== PP_1722 – ABC transporter, ATP-binding protein, Pseudomonas putida [Q88M52] ==

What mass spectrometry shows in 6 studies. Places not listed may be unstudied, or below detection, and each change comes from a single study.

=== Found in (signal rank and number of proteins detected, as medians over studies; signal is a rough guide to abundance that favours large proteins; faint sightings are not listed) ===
  cultured cells	rank 1200 of 2100 (5 studies, 720 to 1700)

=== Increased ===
  Pseudomonas putida KT2440 CRISPRi strains engineered for isoprenol production | CRISPRi PP_0368+PP_0812+PP_0813+PP_0815 vs control strain | 1.8× (n=3)

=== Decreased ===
  engineered Pseudomonas putida KT2440 strain grown in M9 minimal medium | L-malate added to D-alanine vs D-alanine alone | 2.8× (n=3)